Title: TonB-dependent receptor plug (ZMO1298) in Zymomonas mobilis

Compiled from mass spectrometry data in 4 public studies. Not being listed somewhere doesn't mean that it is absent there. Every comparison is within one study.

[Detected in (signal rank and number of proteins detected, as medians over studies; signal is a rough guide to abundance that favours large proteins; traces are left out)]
• cultured cells: rank 310 of 1500 (3 studies, 250 to 630)

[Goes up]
• minimal vs rich medium, anaerobic, growth phase, in Zymomonas mobilis ZM4 cells grown in minimal medium with glucose vs Zymomonas mobilis ZM4 cells grown in rich medium with glucose: quantified only in MMG anaerobic growth (n=3)
• minimal vs rich medium, anaerobic, stationary phase, in Zymomonas mobilis ZM4 cells grown in minimal medium with glucose vs Zymomonas mobilis ZM4 cells grown in rich medium with glucose: quantified only in MMG anaerobic stationary (n=3)
• ammonium-limited shift to N2 fixation (1 h) vs ammonium-replete control at 1 h, in anaerobic minimal-medium cultures of Zymomonas mobilis ZM4 grown on glucose: 1.8x (n=2)
• ammonium-limited shift to N2 fixation (2 h) vs ammonium-replete control at 2 h, in anaerobic minimal-medium cultures of Zymomonas mobilis ZM4 grown on glucose: 2.9x (n=2)
• 6 h vs first sample during ammonium-limited shift to N2 fixation, in anaerobic minimal-medium cultures of Zymomonas mobilis ZM4 grown on glucose: 1.8x (n=3)

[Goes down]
• oxygen exposure for 120 min vs anaerobic time zero, in Zymomonas mobilis ZM4 cultures in minimal glucose medium: 1.7x (n=3)
• 25% hydrolysate vs minimal medium, in Zymomonas mobilis ZM4 cultures grown anaerobically: 14x (n=3)
• 50% hydrolysate vs minimal medium, in Zymomonas mobilis ZM4 cultures grown anaerobically: 92x (n=3)
• 100% hydrolysate vs minimal medium, in Zymomonas mobilis ZM4 cultures grown anaerobically: 16x (n=3)